## Glyoxylate/succinic semialdehyde reductase 1 (LOC100282207), Zea mays

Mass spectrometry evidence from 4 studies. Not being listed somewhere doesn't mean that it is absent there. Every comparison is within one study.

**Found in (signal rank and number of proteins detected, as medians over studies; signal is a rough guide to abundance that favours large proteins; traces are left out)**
- leaf — no. 380 of 1500 (3 studies, 71 to 790)
- root (Zea mays with Herbaspirillum seropedicae) — no. 680 of 1000 (1 study)

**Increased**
- Herbaspirillum seropedicae HRC54 inoculation vs uninoculated — roots of maize seedlings (var. Dekalb 7815) grown in CaCl2 solution — 2.5× (n=3)

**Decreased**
- PEG osmotic stress vs control in tolerant line — leaves of popcorn maize seedlings of the osmotic-tolerant inbred line 1824-2 — 3.3× (n=3)
- PEG osmotic stress vs control in sensitive line — leaves of popcorn maize seedlings of the osmotic-sensitive inbred line 1877-3 — 2.5× (n=3)